**CBS domain containing protein, expressed (LOC_Os03g52690) in Oryza sativa**

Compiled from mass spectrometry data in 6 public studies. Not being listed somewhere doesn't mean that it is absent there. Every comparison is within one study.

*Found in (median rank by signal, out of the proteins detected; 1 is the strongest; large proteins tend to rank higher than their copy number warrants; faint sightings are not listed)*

- shoot (Oryza sativa with Rhizoctonia solani)  #140 of 4300 (1 study)
- shoot  #150 of 4300 (1 study)
- leaf  #170 of 2200 (4 studies, 90 to 2100)
- leaf (Oryza sativa with Schizotetranychus oryzae)  #120 of 510 (1 study)
- anther  #260 of 1700 (1 study)
- leaf (Oryza sativa with Magnaporthe oryzae)  #710 of 2300 (1 study)

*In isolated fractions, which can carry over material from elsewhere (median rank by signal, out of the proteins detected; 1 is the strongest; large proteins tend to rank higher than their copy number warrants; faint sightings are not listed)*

- shoot, extracellular vesicles  #1100 of 3900 (1 study)